# CHLRE_15g635850v5, F-ATPase gamma subunit, Chlamydomonas reinhardtii

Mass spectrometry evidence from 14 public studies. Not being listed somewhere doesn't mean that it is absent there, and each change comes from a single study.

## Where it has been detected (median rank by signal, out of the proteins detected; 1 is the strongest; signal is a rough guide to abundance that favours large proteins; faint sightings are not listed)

- cultured cells [no. 240 of 2600 (12 studies, middle half 190 to 280)]

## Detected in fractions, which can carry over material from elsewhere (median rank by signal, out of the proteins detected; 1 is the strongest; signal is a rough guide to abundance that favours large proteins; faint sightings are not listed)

- cultured cells, mitochondria [no. 36 of 600 (1 study)]
- cultured cells, thylakoids [no. 140 of 2200 (1 study)]
- cultured cells, membranes [no. 230 of 1800 (1 study)]